# RpL23A – FI01658p, Drosophila melanogaster

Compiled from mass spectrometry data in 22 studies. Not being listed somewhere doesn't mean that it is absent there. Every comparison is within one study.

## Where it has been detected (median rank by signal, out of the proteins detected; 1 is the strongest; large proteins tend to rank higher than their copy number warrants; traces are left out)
• testis — rank 60 of 5700 (1 study)
• prepupa — rank 140 of 6900 (1 study)
• S2R+ cells — rank 140 of 4200 (1 study)
• male accessory gland — rank 87 of 1500 (1 study)
• S2 cells — rank 89 of 1400 (1 study)
• S2 cells (Drosophila melanogaster with Cricket paralysis virus) — rank 82 of 750 (2 studies, 61 to 100)
• embryo — rank 200 of 1600 (1 study)
• flight muscle — rank 250 of 2200 (1 study)
• whole body — rank 320 of 3100 (3 studies, 290 to 530)
• larva — rank 420 of 5100 (2 studies, 380 to 460)
• head — rank 560 of 5300 (3 studies, 320 to 750)
• trachea — rank 210 of 700 (1 study)
• female reproductive tract — rank 370 of 1700 (1 study)
• midgut — rank 380 of 1400 (3 studies, 160 to 400)

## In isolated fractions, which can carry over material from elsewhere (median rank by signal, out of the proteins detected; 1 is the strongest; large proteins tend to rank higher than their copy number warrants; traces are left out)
• embryo, nucleus — rank 40 of 3600 (1 study)
• S2 cells, lipid droplets — rank 53 of 4100 (1 study)
• L2-4 cells, membranes — rank 86 of 3900 (1 study)
• L2-4 cells, final pellet — rank 80 of 3300 (1 study)
• L2-4 cells, cytoplasm — rank 85 of 3300 (1 study)
• Kc167 cells, nucleus — rank 97 of 3600 (1 study)
• L2-4 cells, soluble nuclear extract — rank 100 of 3800 (1 study)
• L2-4 cells, chromatin — rank 110 of 3400 (1 study)
• embryo, nuclear matrix — rank 90 of 1300 (1 study)

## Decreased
• POLγ exonuclease-deficient mtDNA mutator vs tamas wild-type control, in fat body of third instar Drosophila melanogaster larvae: 1.6× (n=4)